**LOC100280735 (D-3-phosphoglycerate dehydrogenase) in Zea mays**

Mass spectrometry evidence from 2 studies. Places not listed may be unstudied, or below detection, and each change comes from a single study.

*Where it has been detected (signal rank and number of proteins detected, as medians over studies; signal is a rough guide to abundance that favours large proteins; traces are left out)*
embryo [no. 230 of 1700 (1 study)]
callus [no. 470 of 1400 (1 study)]
root [no. 1000 of 2200 (1 study)]

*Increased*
callus induced in culture from mature zygotic embryos of maize Tuxpeño VS-535 vs mature zygotic embryos of maize Tuxpeño VS-535 | callus induced from mature embryo (one month) vs mature embryo | 2.6× (n=3)

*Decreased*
callus induced in culture from immature zygotic embryos of maize Tuxpeño VS-535 vs immature zygotic embryos of maize Tuxpeño VS-535 | callus induced from immature embryo (one month) vs immature embryo | 1.8× (n=3)
mature zygotic embryos of maize Tuxpeño VS-535 vs immature zygotic embryos of maize Tuxpeño VS-535 | mature embryo vs immature embryo | 2.7× (n=3)